== EOG090X0JV9, 40S ribosomal protein S18 in Daphnia magna [A0A4Y7MMK5] ==

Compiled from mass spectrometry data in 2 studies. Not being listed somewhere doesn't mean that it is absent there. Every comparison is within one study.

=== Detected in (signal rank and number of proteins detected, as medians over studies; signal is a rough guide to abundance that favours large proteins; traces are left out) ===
- gut [no. 38 of 5000 (1 study)]
- whole body [no. 63 of 4400 (1 study)]
- whole organism [no. 120 of 2300 (1 study)]